Title: Mus musculus Ppm1j (Protein phosphatase 1J)

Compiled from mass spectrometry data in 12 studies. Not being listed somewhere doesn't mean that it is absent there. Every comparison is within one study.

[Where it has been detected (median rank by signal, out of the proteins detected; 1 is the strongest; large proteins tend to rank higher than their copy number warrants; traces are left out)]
heart	no. 2700 of 4600 (4 studies, 1800 to 3200)
testis	no. 3700 of 7200 (2 studies, 3600 to 3700)
heart left ventricle	no. 3400 of 5100 (1 study)

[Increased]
activated CD8+ T cells isolated from spleen and lymph nodes of mice | D-alpha-hydroxybutyrate vs control | quantified only in DAHB (n=3)
NP-40 soluble fraction of left ventricles of 14-17 week old mice | Rbm20 P635L knock-in vs wild type | 1.4× (n=6)
paw skin (dermis and epidermis) of C57BL/6J mice | 14-week-old vs 4-week-old females | 1.6× (n=4)

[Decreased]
hippocampus of 10-week-old male mice | CMTR1 conditional knockout (Emx1-Cre) vs wild type | 1.7× (n=4)
right ventricle of mice | Pkp2 conditional knockout vs control | 1.3× (n=5)
testis of six-week-old male C57 mice | NHWD870 (4 mg/kg, 3 weeks) vs untreated | 1.7× (n=3)